Title: Sus scrofa MYO1F – Myosin IF [F1SA47]

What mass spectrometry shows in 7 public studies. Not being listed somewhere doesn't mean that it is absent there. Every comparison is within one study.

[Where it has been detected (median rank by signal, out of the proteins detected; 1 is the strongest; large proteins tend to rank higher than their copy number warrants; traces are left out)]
- airway leukocytes  no. 450 of 2400 (1 study)
- stomach fundus  no. 540 of 2400 (1 study)
- peripheral blood mononuclear cells  no. 720 of 2800 (1 study)
- distal colon  no. 1000 of 3200 (1 study)
- stomach pylorus  no. 1200 of 3000 (1 study)
- lung  no. 1900 of 6100 (1 study)
- jejunum  no. 1800 of 3500 (1 study)
- lung lower lobe  no. 1700 of 3200 (1 study)
- lung upper lobe  no. 1700 of 2900 (1 study)
- lung  no. 2400 of 4600 (1 study)
- cecum  no. 2400 of 3500 (1 study)
- pituitary gland  no. 4300 of 6400 (1 study)